# ITGB5 (Integrin beta), Chlorocebus sabaeus [A0A0D9R5Z7]

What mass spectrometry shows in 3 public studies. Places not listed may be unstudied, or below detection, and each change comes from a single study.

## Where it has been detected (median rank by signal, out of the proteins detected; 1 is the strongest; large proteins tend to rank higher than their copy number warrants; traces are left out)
- COS-7 cells  #2600 of 7900 (1 study)
- Vero E6 cells  #2000 of 4000 (1 study)
- Vero E6 cells (Chlorocebus sabaeus with Severe acute respiratory syndrome coronavirus 2)  #2700 of 4300 (2 studies, 2400 to 3000)